# Salmo salar EPD (Ependymin)

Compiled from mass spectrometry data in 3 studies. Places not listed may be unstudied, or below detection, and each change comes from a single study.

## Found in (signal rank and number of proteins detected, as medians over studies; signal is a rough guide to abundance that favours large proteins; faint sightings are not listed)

- blood serum: rank 240 of 440 (1 study)
- blood plasma: rank 250 of 370 (1 study)
- pituitary gland: rank 1400 of 9400 (1 study)
- telencephalon: rank 3200 of 9700 (1 study)
- medulla oblongata: rank 4200 of 9100 (1 study)
- cerebellum: rank 4900 of 9300 (1 study)
- optic tectum: rank 5400 of 9400 (1 study)